Mus musculus Anapc7 Anaphase-promoting complex subunit 7 [Q9WVM3]

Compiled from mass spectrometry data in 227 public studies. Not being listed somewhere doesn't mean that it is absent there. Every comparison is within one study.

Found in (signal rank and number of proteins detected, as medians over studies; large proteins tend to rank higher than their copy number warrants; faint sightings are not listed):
- head | #1500 of 5800 (1 study)
- somites | #1700 of 7500 (1 study)
- anterior presomitic mesoderm | #1700 of 7500 (1 study)
- embryo head | #1700 of 7400 (1 study)
- posterior presomitic mesoderm | #1800 of 7400 (1 study)
- embryo | #1800 of 5700 (1 study)
- E0771 cells | #1900 of 6000 (1 study)
- morula | #1600 of 4300 (2 studies, 1300 to 2000)
- spinal cord stem cell cultures | #2200 of 7700 (1 study)
- spinal cord macrophages | #2300 of 8400 (1 study)
- Th17 cells | #2000 of 6000 (1 study)
- Neuro-2a cells | #2200 of 7200 (2 studies)
- blood progenitor cells | #2500 of 8300 (1 study)
- bone marrow inflammatory monocytes | #2200 of 6700 (1 study)
- neocortex | #2000 of 5100 (1 study)
- pancreatic cancer organoids | #2000 of 5100 (1 study)
- colon epithelial cells | #2200 of 6200 (2 studies, 1600 to 2800)
- fetal liver HSPCs | #1600 of 3300 (1 study)
- C2C12 cells | #2300 of 6100 (2 studies, 2000 to 2600)
- kidney medullary cells | #1900 of 4200 (1 study)
- lymph node T cells | #2500 of 7000 (1 study)
- spinal cord neural stem cells | #2200 of 5400 (1 study)
- B16-F10 cells | #2600 of 7400 (1 study)
- gastruloids | #2200 of 5000 (1 study)
- Th2 cells | #2600 of 7200 (2 studies, 2200 to 3100)
- bone marrow pro/pre-B cells | #2100 of 4200 (1 study)
- Hepa 1-6 cells | #2800 of 7800 (1 study)
- Pfa1 cells | #2100 of 4100 (1 study)
- retinal progenitor cells | #2300 of 4700 (1 study)
- pluripotent stem cells | #2800 of 7000 (1 study)
- embryonic stem cells | #2400 of 5200 (21 studies, middle half 2300 to 2900)
- N9 microglia | #2700 of 6300 (1 study)
- embryonic fibroblasts | #2800 of 6500 (18 studies, middle half 2400 to 3200)
- activated B cells | #3000 of 7800 (2 studies, 2800 to 3200)
- bone marrow | #3000 of 7600 (2 studies, 2800 to 3200)
- B16 cells | #2700 of 5600 (1 study)
- glomeruli | #3500 of 9700 (1 study)
- embryonic cerebral cortex | #2800 of 6200 (2 studies, 2500 to 3200)
- hepatoma cells | #3400 of 8600 (1 study)
- CD8+ T cells | #3000 of 6900 (8 studies, middle half 2600 to 3600)
- mIMCD-3 cells | #2600 of 5100 (2 studies, 2000 to 3200)
- small cell lung cancer cells | #2800 of 5700 (1 study)
- primary myoblasts | #2900 of 6000 (1 study)
- podocytes | #3200 of 7400 (1 study)
- CD4+ T cells | #3200 of 7100 (6 studies, 2800 to 4100)
- immortalized macrophages | #2700 of 4900 (1 study)
- cortical neurons (Mus musculus with West Nile virus) | #2600 of 4800 (1 study)
- B cells | #3100 of 6800 (2 studies, 2700 to 3600)
- preMegE bone marrow progenitors | #2500 of 4200 (1 study)
- ML-1 cells | #3200 of 7000 (1 study)
- activated splenocytes | #2700 of 5000 (1 study)
- preCFU-E bone marrow progenitors | #2600 of 4400 (1 study)
- T cells | #3200 of 6800 (2 studies)
- LM3 cells | #3000 of 5800 (1 study)
- MH22a cells | #3100 of 6300 (1 study)
- heart left ventricle | #2900 of 5100 (1 study)
- NIH-3T3 cells | #3200 of 6200 (4 studies, 1000 to 3900)
- fibroblasts | #3200 of 6400 (2 studies, 2500 to 4000)
- kidney | #3500 of 7300 (6 studies, 530 to 4900)
- NSC-34 cells | #3200 of 6300 (1 study)
- hematopoietic progenitor cells | #3300 of 6600 (1 study)
- Ba/F3 cells | #3000 of 5300 (2 studies, 2800 to 3200)
- heart | #2900 of 4700 (2 studies, 2600 to 3100)
- spermatogonia | #3600 of 7300 (1 study)
- full-grown oocytes | #2700 of 4200 (1 study)
- ovary | #3700 of 7900 (1 study)
- lung adenocarcinoma cells | #3100 of 5500 (1 study)
- thymus | #3800 of 7900 (2 studies, 3500 to 4000)
- iKras PDAC cells | #3100 of 5100 (1 study)
- activated CD4+ T cells | #3000 of 4800 (1 study)
- spleen | #3900 of 8100 (7 studies, 3300 to 5700)
- BV-2 cells | #3400 of 6200 (3 studies, 3200 to 4600)
- cytotoxic T cells | #3500 of 6600 (5 studies, 3300 to 3600)
- IMG microglial cells | #3800 of 7700 (2 studies, 3400 to 4300)
- midbrain | #3100 of 5100 (1 study)
- hepatocytes | #3900 of 7700 (2 studies, 2700 to 5000)
- late 2-cell embryo | #3200 of 5200 (2 studies, 2700 to 3600)
- pericytes | #3100 of 5000 (1 study)
- cortical astrocytes | #3600 of 6500 (1 study)
- LLC cells | #3300 of 5500 (1 study)
- kidney glomerulus | #4200 of 8800 (1 study)
- microglia | #3800 of 7200 (4 studies, 1900 to 5000)
- primary neurons | #4300 of 9200 (1 study)
- retina | #3600 of 6100 (3 studies, 2800 to 4000)
- colon epithelium (Mus musculus with Citrobacter rodentium) | #3600 of 6300 (1 study)
- forebrain excitatory neurons | #3100 of 4700 (1 study)
- MutuDC cells | #3700 of 6400 (1 study)
- spermatocytes | #3900 of 7000 (1 study)
- mini-oocytes | #3600 of 6000 (1 study)
- cardiac outflow tract | #3700 of 6200 (1 study)
- muscle stem cells | #3900 of 6900 (1 study)
- bone marrow-derived macrophages | #3800 of 6400 (4 studies, 3300 to 4300)
- BMA3.1A7 cells | #3500 of 5500 (1 study)
- soleus muscle | #3300 of 4800 (1 study)
- thalamus | #4500 of 8800 (1 study)
- thoracic aorta | #4300 of 7900 (1 study)
- spleen B cells | #3700 of 5900 (2 studies, 3200 to 4300)
- cortical neurons | #3800 of 5900 (4 studies, 2700 to 4600)
- striatum | #4000 of 6500 (3 studies, 2800 to 4200)
- immortalized bone marrow-derived macrophages | #3700 of 5700 (2 studies, 3400 to 4100)
- cerebral cortex | #4300 of 7600 (2 studies, 4300 to 4400)
- CGR8 cells | #3900 of 6000 (1 study)
- lung tumor | #3700 of 5500 (1 study)
- liver | #4000 of 6500 (10 studies, middle half 1800 to 5100)
- testis | #4800 of 8900 (2 studies, 4500 to 5000)
- astrocytes | #4200 of 6800 (2 studies, 3900 to 4500)
- tenocytes | #4000 of 6200 (1 study)
- MIN6 cells | #4600 of 8300 (1 study)
- gonadal adipose tissue | #4100 of 6400 (1 study)
- hippocampal neurons | #4600 of 8000 (1 study)
- cortex | #4300 of 6700 (1 study)
- round spermatids | #4400 of 7000 (1 study)
- cerebellum | #4100 of 6000 (3 studies, 400 to 4300)
- intestinal epithelial cells | #4500 of 7300 (1 study)
- colon | #5200 of 9400 (2 studies, 5000 to 5300)
- distal colon | #4100 of 6000 (1 study)
- pancreatic cancer cells | #4500 of 7100 (1 study)
- brain | #4700 of 7600 (7 studies, 3600 to 5100)
- stomach | #4700 of 7700 (2 studies)
- forebrain | #4700 of 7600 (1 study)
- prefrontal cortex | #4300 of 6400 (1 study)
- pancreas | #4800 of 7900 (1 study)
- ileum | #4300 of 6100 (1 study)
- liver sinusoidal endothelial cells | #4500 of 6500 (1 study)
- hippocampus | #4600 of 6700 (6 studies, 270 to 4900)
- cultured microglia | #4700 of 7000 (1 study)
- large intestine | #4900 of 7300 (1 study)
- lung | #5600 of 9100 (2 studies, 4600 to 6500)
- dorsal root ganglion | #5900 of 8800 (2 studies, 5500 to 6400)
- subcutaneous adipose tissue | #6100 of 8700 (1 study)

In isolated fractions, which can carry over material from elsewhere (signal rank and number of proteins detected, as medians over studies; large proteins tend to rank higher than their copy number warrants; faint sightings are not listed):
- embryonic fibroblasts, chromatin gradient fraction 2 | #150 of 1900 (1 study)
- C2C12 cells, nucleus | #620 of 5800 (1 study)
- embryonic stem cells, nuclear extract | #700 of 3200 (2 studies, 580 to 820)
- neocortex, 80S ribosomes | #630 of 2200 (1 study)
- embryonic stem cells, nucleus | #1600 of 6700 (1 study)
- embryonic stem cells, chromatin | #1700 of 6100 (2 studies, 1100 to 2300)
- C2C12 cells, cytoplasm | #2000 of 6900 (1 study)

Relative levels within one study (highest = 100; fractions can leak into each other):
- blastocyst 100, morula 70, 8-cell embryo 50, 4-cell embryo 49, down to late 1-cell embryo 37
- microglia 100, BV-2 cells 42, cultured microglia 40
- fractions of neural stem cells: nucleus 100, whole 44, cytosol 34
- fractions of 4T1 cells: small extracellular vesicles 100, blebbisomes 53, large extracellular vesicles 49, 2800 g pellet 38, down to motile vesicles 25

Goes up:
- primary B cells from mouse lymph nodes, activated in culture | LPS + IL-4 stimulation vs naive | 1.9-fold (n=3)
- B cells purified from lymph nodes of adult C57BL/6 mice | anti-CD40 + IL-4 (40 h) vs naive | 1.7-fold (n=3)
- B cells purified from lymph nodes of adult C57BL/6 mice | anti-IgM (40 h) vs naive | 1.8-fold (n=3)
- B cells purified from lymph nodes of adult C57BL/6 mice | anti-IgM + anti-CD40 (40 h) vs naive | 1.9-fold (n=3)
- B cells purified from lymph nodes of adult C57BL/6 mice | anti-IgM + anti-CD40 + IL-4 (40 h) vs naive | 2-fold (n=3)
- B cells purified from lymph nodes of adult C57BL/6 mice | anti-IgM + IL-4 (40 h) vs naive | 2-fold (n=3)
- CD8+ T cells from wild-type mice | CD3/CD28 stimulation for 48 h vs not stimulated, Foxk1 knockout | 2.8-fold (n=4)
- EpCAM+ colonic epithelial cells sorted from distal colon of C57BL/6 mice | wild-type C. rodentium-attached cells (6 dpi) vs uninfected | 1.4-fold (n=3)
- EpCAM+ colonic epithelial cells sorted from distal colon of C57BL/6 mice | CRM12 C. rodentium-attached cells (6 dpi) vs uninfected | 1.4-fold (n=3)
- mouse embryonic fibroblast (MEF) cells | osmotic stress (sucrose 450 mosm/L, 24 h) vs control medium, both mock transfected | 1.5-fold (n=5)
- mouse embryonic fibroblast (MEF) cells | osmotic stress (sucrose 450 mosm/L, 24 h) vs control medium, both Bpgm knockdown | 1.9-fold (n=5)
- oocytes isolated from mouse ovaries | postnatal day 5 vs day 2 | 1.9-fold (n=6)

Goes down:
- CD8 T cells from spleen of mice | Ant2 knockout vs wild type | quantified only in Wild type (n=5)
- cultured mouse cells with mutant ZNG1 vs cultured mouse cells with wild-type ZNG1 | ZNG1 mutant vs wild type, both with Beng50 | 1.6-fold (n=4)
- mouse E14Tg2a embryonic stem cells | 2iL to serum/LIF for 1 day vs 2iL | 1.6-fold (n=3)
- epiblast-like cells differentiated for 48 h from mouse J1 embryonic stem cells vs naive mouse J1 embryonic stem cells cultured in 2i/LIF | epiblast-like cells (48 h differentiation) vs naive embryonic stem cells, both wild type | 1.6-fold (n=3)
- immortalized bone-marrow-derived macrophages from mice | transfected Kdo2-lipid A (1 ng/mL, 24 h) vs untreated | 2.4-fold (n=3)
- immortalized bone-marrow-derived macrophages from mice | Pam3CSK4 priming then transfected lipid IVa vs untreated | 4.2-fold (n=3)
- mini-gut organoids grown from mouse Lgr5+ intestinal stem cells in Matrigel | differentiated enterocyte-like state (Wnt inhibition with IWP-2) vs crypt-like state (Wnt stimulation with CHIR99021) | 3.3-fold (n=3)
- mini-gut organoids grown in Matrigel from mouse Lgr5+ intestinal stem cells | differentiated (Wnt inhibition, IWP-2) vs crypt-like (Wnt stimulation, CHIR99021) | 3.5-fold (n=3)
- kidney of C57BL/6J mice | 4 weeks vs 1 week of age | 1.7-fold (n=10)
- mouse macrophages in culture | Neisseria OMVs (50 µg/mL, 24 h) vs PBS | 1.6-fold (n=3)
- cultured primary mouse mast cells | IL-4 vs untreated | 1.8-fold (n=4)
- cultured primary mouse mast cells | IgE and IL-4 vs untreated | 1.7-fold (n=4)
- cultured primary mouse mast cells | IL-4 and IL-33 vs untreated | 1.7-fold (n=4)
- oocyte-like cells (mini-oocytes) induced in culture from mouse embryonic stem cells vs fully grown oocytes collected from ovaries of mice | 8F mini-oocytes (day 21) vs in vivo fully grown oocytes | 1.5-fold (n=3)
- primary myoblasts isolated from mouse gastrocnemius muscle and expanded in culture | ERK inhibitor (24 h) vs DMSO | quantified only in DMSO control (n=3)
- subcutaneous white adipose tissue of male C57BL/6J mice | cold (5 °C) vs thermoneutral (30 °C), 3 weeks | 1.5-fold (n=5)

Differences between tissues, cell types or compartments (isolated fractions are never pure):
- extracellular vesicles from mouse 4T1 breast cancer cells | MoVes vs small EVs | 3.6-fold lower (n=3)
- mouse neural stem cells | nucleus vs whole cell input | 2.3-fold higher (n=4)
- mouse neural stem cells | nucleus vs cytosol | 2.9-fold higher (n=4)